tuba8l3 (Tubulin alpha chain) in Danio rerio

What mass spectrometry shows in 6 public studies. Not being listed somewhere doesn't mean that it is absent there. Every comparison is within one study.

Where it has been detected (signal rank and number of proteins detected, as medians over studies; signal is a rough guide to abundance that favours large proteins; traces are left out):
  PAC2 cells  rank 200 of 6400 (1 study)
  larval trunk  rank 550 of 5700 (1 study)
  eye  rank 530 of 2700 (1 study)
  endothelial cells  rank 470 of 2000 (1 study)
  tectum and habenula  rank 340 of 720 (1 study)
  ventricle  rank 2800 of 5000 (1 study)
  atrium  rank 3300 of 5300 (1 study)

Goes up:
  bbs1 knockout vs wild type, in whole eyes of adult zebrafish: 1.5× (n=4)